Homo sapiens MRPS9 – Small ribosomal subunit protein uS9m (entries 1 to 249 of 749)

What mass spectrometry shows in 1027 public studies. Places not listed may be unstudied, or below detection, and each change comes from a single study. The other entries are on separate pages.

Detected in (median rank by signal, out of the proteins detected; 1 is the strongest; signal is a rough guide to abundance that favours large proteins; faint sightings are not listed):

metastatic pancreatic ductal adenocarcinoma tumor — #310 of 7000 (1 study)
CHME3 cells — #290 of 3800 (1 study)
NCI-H660 cells — #740 of 9500 (1 study)
N/TERT-1 keratinocytes — #670 of 6900 (1 study)
proximal tubular epithelial cells — #720 of 6400 (1 study)
HSC-6 cells — #540 of 3200 (1 study)
bladder cancer cell lines — #670 of 4900 (1 study)
293T cells (Homo sapiens with Severe acute respiratory syndrome coronavirus 2) — #850 of 7600 (1 study)
Huh7 cells (Homo sapiens with Severe acute respiratory syndrome coronavirus 2) — #780 of 5900 (2 studies, 700 to 850)
A549-hACE2 cells (Homo sapiens with Severe acute respiratory syndrome coronavirus 2) — #870 of 6700 (1 study)
A549-hACE2 cells — #880 of 6700 (1 study)
OCI-Ly1 cells — #960 of 7900 (1 study)
GSC456 glioblastoma stem cells — #900 of 7000 (1 study)
T2 cells — #760 of 4700 (1 study)
right ventricle myocardium — #570 of 2600 (1 study)
A549 cells (Homo sapiens with Human adenovirus C serotype 5) — #850 of 5600 (1 study)
OV231 cells — #1000 of 7200 (1 study)
glioma stem cells — #1000 of 7000 (3 studies, 320 to 2100)
U-87 MG cells — #1100 of 7400 (3 studies, 380 to 2000)
prostate tumor orthograft (Homo sapiens with Mus musculus) — #680 of 3000 (1 study)
induced hepatocytes — #970 of 5900 (1 study)
RPMI-8226 cells — #1000 of 6200 (2 studies, 900 to 1100)
prostate cancer organoids — #1100 of 7100 (1 study)
PEO1 cells — #1000 of 6300 (1 study)
SNU-C5 cells (Homo sapiens with Escherichia coli) — #1300 of 9100 (1 study)
Huh7 cells (Homo sapiens with MERS coronavirus) — #1100 of 6900 (1 study)
T-ALL cells — #1200 of 7500 (1 study)
gingival epithelial cells — #450 of 1100 (1 study)
BLM cells — #1200 of 7700 (1 study)
LNCaP AI cells — #1100 of 6700 (1 study)
SNU-C5 cells — #1200 of 8000 (1 study)
1BR3-hTERT cells — #1200 of 7400 (1 study)
RC-K8 cells — #1300 of 7800 (1 study)
LS180 cells — #1500 of 11000 (1 study)
SCC-25 cells — #810 of 3300 (1 study)
LUHMES cells — #980 of 4700 (2 studies, 820 to 1100)
TEX cells — #1200 of 6800 (1 study)
SK-N-SH cells (Homo sapiens with Severe acute respiratory syndrome coronavirus 2) — #990 of 4600 (1 study)
RD cells (Homo sapiens with Enterovirus A71) — #750 of 2600 (1 study)
KMS-34 cells — #1000 of 4700 (1 study)
Flp-In T-REx 293 cells — #1400 of 8300 (1 study)
cancer cell lines — #1300 of 6900 (2 studies, 900 to 1600)
gastric cancer cell lines — #1300 of 7500 (1 study)
293T cells — #1100 of 5400 (2 studies, 840 to 1400)
colon cancer cells — #1200 of 6100 (1 study)
NALM-6 cells — #1400 of 8100 (1 study)
OVCAR-8 cells — #1200 of 6300 (2 studies, 1000 to 1400)
LS1034 cells — #1400 of 7900 (1 study)
right atrium — #1100 of 5200 (2 studies, 910 to 1400)
HMy2.C1R cells — #1400 of 7700 (1 study)
MEG-01 cells — #1300 of 7300 (2 studies, 1100 to 1600)
KM12 cells — #1200 of 5500 (2 studies, 860 to 1500)
iPSC-derived endothelial cells — #1300 of 6700 (1 study)
RH36 cells — #1000 of 4300 (1 study)
iPSC-derived cardiomyocytes — #1200 of 6000 (7 studies, 980 to 2700)
prostate cancer cells — #1400 of 7100 (3 studies, 900 to 1900)
KBM-7 cells — #1400 of 7500 (1 study)
KM12L4a cells — #1200 of 5600 (1 study)
embryoid bodies — #1400 of 7200 (1 study)
Huh7 cells — #1400 of 7300 (10 studies, middle half 1100 to 2100)
heart left ventricle — #1100 of 4300 (4 studies, 750 to 1200)
HEK293 Flp-In cells — #1500 of 8400 (1 study)
VL-17A cells — #1300 of 6100 (1 study)
CD4+ T cells — #1500 of 7700 (3 studies, 420 to 2600)
SK-MEL-147 cells — #1500 of 8000 (1 study)
C-28/I2 cells — #1000 of 3800 (1 study)
OKF6/TERT1 cells — #1100 of 4100 (1 study)
kidney tubulointerstitium — #1400 of 6800 (1 study)
stem cell-derived cerebral organoids — #1300 of 5600 (1 study)
HMC3 cells — #1600 of 8100 (2 studies, 1300 to 1800)
BT-20 cells — #1300 of 6000 (2 studies, 960 to 1700)
HEK293T cells (Homo sapiens with Severe acute respiratory syndrome coronavirus 2) — #1300 of 5200 (1 study)
glioblastoma stem cells — #950 of 2900 (2 studies, 740 to 1200)
MD55A3 cells — #1500 of 7700 (1 study)
pericytes — #1400 of 6500 (1 study)
DAOY cells — #1400 of 5900 (2 studies, 1100 to 1700)
RKO cells — #1300 of 5600 (8 studies, middle half 1300 to 1500)
Huh7 cells (Homo sapiens with SARS coronavirus) — #1400 of 6500 (1 study)
HL-60 cells — #1400 of 5500 (4 studies, 1100 to 2000)
iPSC-derived dopaminergic neurons — #1700 of 8800 (1 study)
A549 cells (Homo sapiens with Simian adenovirus Y25 with Severe acute respiratory syndrome coronavirus 2) — #1500 of 6400 (1 study)
LNCaP cells — #1300 of 5000 (8 studies, middle half 1000 to 1700)
left atrium — #1300 of 5300 (1 study)
diffuse intrinsic pontine glioma cells — #940 of 2600 (1 study)
WM239A cells — #1600 of 7200 (1 study)
SIG-M5 cells — #1400 of 5800 (1 study)
embryonic stem cells — #1600 of 7100 (6 studies, 1200 to 2300)
valve interstitial cells — #1600 of 7600 (1 study)
1321N1 cells — #1900 of 11000 (1 study)
PLB-985 cells — #1400 of 5900 (1 study)
colorectal cancer organoids — #1500 of 6300 (2 studies, 910 to 2100)
Ramos cells — #1300 of 4500 (5 studies, 1100 to 1600)
SW620 cells — #1500 of 6500 (5 studies, 1300 to 3000)
HepG2 cells — #1500 of 5800 (21 studies, middle half 1100 to 1900)
A549 cells (Homo sapiens with Severe acute respiratory syndrome coronavirus 2) — #1300 of 4500 (3 studies, 970 to 1700)
HAP1 cells — #1600 of 7100 (11 studies, middle half 1400 to 2000)
HT-29 cells — #1600 of 7100 (6 studies, 510 to 3600)
cholangiocytes — #1700 of 7500 (1 study)
451Lu cells — #1200 of 4000 (1 study)
PSN1 cells — #1800 of 8900 (1 study)
low-grade serous ovarian carcinoma cell lines — #1400 of 5500 (1 study)
OV81.2 cells — #1600 of 7200 (1 study)
endothelial cells — #1300 of 4300 (1 study)
AMO-1 cells — #1200 of 3900 (2 studies, 740 to 1700)
KG-1 cells — #1500 of 6000 (1 study)
HFFF-TERT fibroblasts (Homo sapiens with human cytomegalovirus) — #1500 of 5800 (1 study)
HCT116 cells — #1400 of 5400 (32 studies, middle half 1100 to 1800)
OECM-1 cells — #1600 of 6700 (1 study)
22Rv1 cells — #1400 of 5100 (8 studies, middle half 1300 to 2000)
A2780 cells — #1700 of 7600 (2 studies)
SU.86.86 cells — #1800 of 7900 (1 study)
SW480 cells — #1600 of 6700 (8 studies, middle half 1200 to 2500)
H1299 cells — #1700 of 7300 (3 studies, 1300 to 2100)
OVCAR-3 cells — #1900 of 8700 (2 studies, 1300 to 2400)
HPAC cells — #1600 of 6100 (1 study)
urothelial cells — #1700 of 7500 (1 study)
pancreatic cancer cells — #1600 of 6300 (3 studies, 1100 to 2300)
Ewing sarcoma xenograft tumors (Homo sapiens with Mus musculus) — #1500 of 5600 (1 study)
cardiac microtissue — #1200 of 3300 (1 study)
A431 cells — #1800 of 7900 (3 studies, 1700 to 2700)
OCI-AML5 cells — #1500 of 5900 (1 study)
cultured breast cell line — #1700 of 6900 (1 study)
urothelial cells (Homo sapiens with BK polyomavirus) — #1800 of 7500 (1 study)
EGI-1 cells — #1500 of 5800 (1 study)
KG-1a cells — #1600 of 6000 (1 study)
luminal progenitor cells — #1500 of 5800 (1 study)
Caco-2 cells (Homo sapiens with Severe acute respiratory syndrome coronavirus 2) — #1400 of 5100 (4 studies, 1100 to 1600)
HEK293A cells — #1300 of 4400 (1 study)
induced pluripotent stem cells — #1700 of 7300 (18 studies, middle half 1300 to 2100)
D283 Med cells — #2000 of 9600 (1 study)
patient-derived glioblastoma cells — #1300 of 4100 (1 study)
QH cells — #1200 of 3500 (1 study)
Calu-3 cells — #1800 of 7400 (2 studies, 1200 to 2300)
AC16 cells (Homo sapiens with Severe acute respiratory syndrome coronavirus 2) — #1400 of 4400 (1 study)
NCI-H292 cells — #940 of 2000 (1 study)
T-REx-293 cells — #1800 of 7100 (2 studies, 1600 to 1900)
differentiated neural progenitor cells — #1600 of 5900 (1 study)
A549 cells — #1700 of 6500 (23 studies, middle half 1300 to 2000)
RD cells — #1800 of 7700 (2 studies, 1500 to 2200)
A549-ACE2 cells — #1600 of 5700 (3 studies, 700 to 2900)
Calu-3 cells (Homo sapiens with Severe acute respiratory syndrome coronavirus 2) — #1800 of 7400 (4 studies, 1500 to 2400)
A549 cells (Homo sapiens with Influenza A virus) — #1800 of 7100 (4 studies, 960 to 2100)
kidney tubular epithelial cells — #2000 of 9200 (1 study)
HPNE cells — #1500 of 4900 (1 study)
LS174T cells — #1500 of 4700 (2 studies, 1400 to 1500)
pericytes (Homo sapiens with Human immunodeficiency virus 1 with Severe acute respiratory syndrome coronavirus 2) — #1700 of 6500 (1 study)
pluripotent stem cells — #1600 of 5600 (1 study)
NB1 cells — #1900 of 8300 (2 studies, 1400 to 2500)
iPSC-derived cardiac cells — #1800 of 6800 (1 study)
A549-ACE2 cells (Homo sapiens with Severe acute respiratory syndrome coronavirus 2) — #1600 of 5700 (3 studies, 770 to 2700)
pericytes (Homo sapiens with Severe acute respiratory syndrome coronavirus 2) — #1700 of 6500 (1 study)
SD-1 cells — #1600 of 5700 (1 study)
HaCaT cells (Homo sapiens with Human alphaherpesvirus 1) — #1600 of 5800 (1 study)
RMG-1 cells — #1100 of 2500 (1 study)
tonsil — #1500 of 5000 (1 study)
naive pluripotent stem cells — #1400 of 4300 (1 study)
HEK293T cells — #1600 of 5400 (41 studies, middle half 1000 to 2000)
SEM cells — #2000 of 8100 (1 study)
KYSE-270 cells — #2000 of 8300 (1 study)
ML-2 cells — #1700 of 5800 (1 study)
ME-1 cells — #1700 of 5800 (1 study)
fibroblasts (Homo sapiens with Human betaherpesvirus 5) — #1800 of 6900 (1 study)
SK-N-BE(2) cells — #1800 of 6600 (2 studies, 1700 to 1900)
JJN-3 cells — #2000 of 8400 (1 study)
MDA-MB-435 cells — #990 of 2000 (1 study)
K029A cells — #1800 of 6600 (1 study)
OCI-AML2 cells — #1600 of 5200 (2 studies, 1500 to 1700)
limbal epithelial stem cells — #1400 of 4100 (1 study)
organotypic epidermis — #1800 of 6700 (1 study)
bone marrow plasma cells — #1600 of 4900 (2 studies, 800 to 2400)
left ventricle — #1600 of 5000 (5 studies, 1100 to 2100)
MOLM-13 cells — #1600 of 4800 (4 studies, 1300 to 2100)
SH-SY5Y cells — #2000 of 7500 (13 studies, middle half 1600 to 2600)
MEL202 R625G-DEG cells — #2000 of 7900 (1 study)
SNU-423 cells — #1800 of 6600 (1 study)
HSMM-C3 cells — #1500 of 4100 (1 study)
VCaP cells — #1800 of 6300 (2 studies)
GAMG cells — #1900 of 7000 (2 studies, 1700 to 2100)
patient-derived tumoroids — #1900 of 6600 (1 study)
SK-MEL-28 cells — #1900 of 7000 (2 studies, 1800 to 2000)
meibomian gland carcinoma cells — #1400 of 3800 (1 study)
SCC61 cells — #1300 of 3300 (1 study)
PL-21 cells — #1700 of 5700 (1 study)
PC-3 cells — #1900 of 6600 (8 studies, middle half 1400 to 2200)
MM6 cells — #1800 of 5900 (1 study)
HEK293 cells — #1800 of 6100 (43 studies, middle half 1400 to 2200)
BE(2)-C cells — #1700 of 5400 (2 studies, 1500 to 1900)
WaGa cells (Homo sapiens with Merkel cell polyomavirus) — #1500 of 4200 (1 study)
MRC-5 cells (Homo sapiens with Simian adenovirus Y25 with Severe acute respiratory syndrome coronavirus 2) — #1800 of 5900 (1 study)
enteroids — #1800 of 6300 (1 study)
NB4 cells — #1600 of 4900 (2 studies, 1600 to 1700)
MCF-7 cells — #1600 of 5000 (27 studies, middle half 1200 to 1900)
iPSC-derived neuronal cells — #2000 of 7600 (1 study)
retinal pigment epithelium — #2000 of 7100 (1 study)
lung microvascular endothelial cells — #1600 of 4600 (1 study)
mobilized peripheral blood CD34+ cells — #2100 of 8300 (1 study)
T24 cells — #1800 of 5700 (3 studies, 1500 to 2500)
HUVEC-CS cells — #1800 of 5900 (1 study)
GP2d cells — #1900 of 6200 (1 study)
MNT-1 cells — #1800 of 5800 (2 studies, 1200 to 2400)
JSQ-3 cells — #1400 of 3300 (1 study)
MRC-5 cells — #1800 of 5900 (1 study)
astrocytes (Homo sapiens with Severe acute respiratory syndrome coronavirus 2) — #1800 of 5600 (1 study)
Capan-2 cells — #1700 of 4900 (1 study)
iPSC-derived cardioids — #1600 of 4600 (1 study)
liver spheroids — #1800 of 5900 (1 study)
foreskin fibroblasts — #2000 of 7200 (1 study)
NCI-H1975 cells — #1800 of 5500 (2 studies, 1600 to 2000)
colorectal tumor — #1900 of 6100 (3 studies, 1500 to 4700)
Panc 10.05 cells — #1800 of 5500 (1 study)
CuFi-5 cells — #1500 of 3700 (1 study)
AsPC-1 cells — #1800 of 5300 (2 studies, 1700 to 1900)
MCF7 and T47D cells — #2100 of 7400 (1 study)
K562 cells — #1900 of 6000 (22 studies, middle half 1500 to 2200)
Mono-Mac-6 cells — #1900 of 6000 (1 study)
leukemic stem/progenitor cells — #2200 of 7800 (1 study)
differentiated neurons — #1400 of 3200 (1 study)
MM.1S cells — #1900 of 5900 (7 studies, 800 to 2900)
mesangial cells — #2000 of 6800 (1 study)
peripheral blood AML blasts — #1800 of 5500 (1 study)
RS4;11 cells — #1900 of 5800 (1 study)
HaCaT cells — #1700 of 4900 (6 studies, 990 to 2100)
SKM-1 cells — #1900 of 6000 (1 study)
iPSC-derived cardiomyocyte differentiation culture — #1600 of 4400 (1 study)
glioblastoma primary cells — #1400 of 3200 (1 study)
OMM2.3 cells — #1400 of 3300 (1 study)
LM3 cells — #1800 of 5300 (1 study)
rectal cancer — #1600 of 4000 (1 study)
U2OS cells — #1700 of 4800 (18 studies, middle half 1200 to 2100)
CD4+ CAR-T cells — #1800 of 5100 (1 study)
astrocytes (Homo sapiens with Human immunodeficiency virus 1 with Severe acute respiratory syndrome coronavirus 2) — #1900 of 5600 (1 study)
BT-549 cells — #2100 of 7000 (3 studies, 1800 to 2800)
urothelial tumoroids — #1500 of 3800 (1 study)
Caco-2 cells — #1900 of 5700 (4 studies, 1400 to 2800)
HPAF-II cells — #1800 of 4900 (1 study)
A673 cells — #1900 of 5900 (2 studies, 1700 to 2100)
cultured cancer cells — #2300 of 8300 (1 study)
Jurkat cells — #2000 of 6300 (16 studies, middle half 1700 to 2400)
prefrontal cortex — #2300 of 8500 (1 study)
QBI-293 cells — #2100 of 7000 (1 study)
Ishikawa cells — #1900 of 5400 (2 studies, 1300 to 2400)
cardiac organoids — #1800 of 5200 (2 studies, 1400 to 2200)
MV4-11 cells — #2000 of 6300 (6 studies, 1500 to 4400)
TIG-3 cells — #2100 of 6700 (1 study)
NCI-H929 cells — #2400 of 8500 (1 study)
CHP-212 cells — #1100 of 1900 (1 study)
cervical squamous cell carcinoma cells — #2000 of 6300 (1 study)
glioblastoma cells — #2100 of 6800 (4 studies, 1200 to 3200)
LP-1 cells — #2300 of 8100 (1 study)